== OsJ_27326 Fe2OG dioxygenase domain-containing protein, Oryza sativa ==

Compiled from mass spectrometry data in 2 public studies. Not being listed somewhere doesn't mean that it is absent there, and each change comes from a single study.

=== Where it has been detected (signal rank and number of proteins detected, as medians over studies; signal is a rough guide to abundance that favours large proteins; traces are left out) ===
  leaf	#1800 of 7700 (2 studies, 1300 to 2300)
  seed	#2700 of 6000 (1 study)

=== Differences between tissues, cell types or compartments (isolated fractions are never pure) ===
  seed vs leaf, in Oryza sativa: 2.7× lower (n=3)